# LMTK2 Lemur tyrosine kinase 2, Sus scrofa [A0A8D1JAA8]

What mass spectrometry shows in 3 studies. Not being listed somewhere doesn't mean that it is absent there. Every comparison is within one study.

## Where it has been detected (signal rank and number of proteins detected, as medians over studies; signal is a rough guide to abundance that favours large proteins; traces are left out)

* blood plasma [rank 530 of 1000 (1 study)]
* pancreatic ductal organoids [rank 5000 of 8300 (1 study)]

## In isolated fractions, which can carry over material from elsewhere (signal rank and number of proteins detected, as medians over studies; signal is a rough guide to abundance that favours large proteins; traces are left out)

* gastric parietal cells, tubulovesicles [rank 620 of 2400 (1 study)]